Tecrl Trans-2,3-enoyl-CoA reductase-like in Mus musculus [Q8BFZ1]

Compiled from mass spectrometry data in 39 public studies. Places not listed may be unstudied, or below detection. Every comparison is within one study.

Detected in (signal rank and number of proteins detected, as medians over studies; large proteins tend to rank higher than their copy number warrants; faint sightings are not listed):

• left atrium — no. 1400 of 5300 (2 studies, 790 to 1900)
• cardiomyocytes — no. 830 of 1800 (3 studies, 580 to 1200)
• left ventricle — no. 1400 of 4900 (4 studies, 660 to 2400)
• right atrium — no. 1500 of 5500 (2 studies, 960 to 2100)
• heart — no. 1600 of 4200 (23 studies, middle half 1500 to 2000)
• right ventricle — no. 1800 of 4900 (3 studies, 690 to 2100)
• heart infarct border zone — no. 1800 of 2900 (1 study)
• aortic root — no. 1700 of 2400 (1 study)
• heart left ventricle — no. 2600 of 5000 (3 studies, 980 to 2900)

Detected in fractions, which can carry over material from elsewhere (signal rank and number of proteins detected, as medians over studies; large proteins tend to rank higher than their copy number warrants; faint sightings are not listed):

• heart, membranes — no. 950 of 3800 (2 studies, 700 to 1200)

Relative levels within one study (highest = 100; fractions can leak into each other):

• heart 100

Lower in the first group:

• cardiac-specific Cox10 knockout vs wild type [heart of young mice]: 1.6× (n=5)
• Pkp2 conditional knockout vs control [right ventricle of mice]: 1.4× (n=5)

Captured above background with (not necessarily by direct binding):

• HA ribosome pull-down vs control without HA, sham surgery [TRAP eluates from hearts of RiboTag mice]: 2.2× (n=4)
• HA ribosome pull-down vs control without HA, after transverse aortic constriction [TRAP eluates from hearts of RiboTag mice]: 2.3× (n=4)

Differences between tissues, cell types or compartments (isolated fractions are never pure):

• left atrium vs left ventricle [heart tissue of mice]: 1.7× higher (n=3)